Title: Escherichia coli aroP – Aromatic amino acid transport protein AroP [P15993]

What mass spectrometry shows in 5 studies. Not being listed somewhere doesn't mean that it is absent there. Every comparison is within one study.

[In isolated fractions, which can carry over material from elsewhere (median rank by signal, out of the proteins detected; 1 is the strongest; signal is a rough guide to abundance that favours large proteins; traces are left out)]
cultured cells, protein aggregates	#37 of 2400 (1 study)
cultured cells, membranes	#360 of 1300 (1 study)
cultured cells, soluble fraction	#610 of 2100 (1 study)

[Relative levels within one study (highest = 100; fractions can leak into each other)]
fractions of cultured cells: membrane vesicles, gradient fraction 4 100, membrane vesicles, gradient fraction 3 84, membrane vesicles, gradient fraction 5 82, membranes 63, down to membrane vesicles 32

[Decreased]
engineered formatotrophic Escherichia coli K4 strains carrying the mevalonate pathway plasmid | evolved K4Me2 vs K4e parental strain, during mevalonate production | quantified only in K4e parent (n=4)
soluble fraction of E. coli delta metC cells grown in minimal medium to stationary phase | Resc4 expression vs natural metC expression | 7.8x (n=3)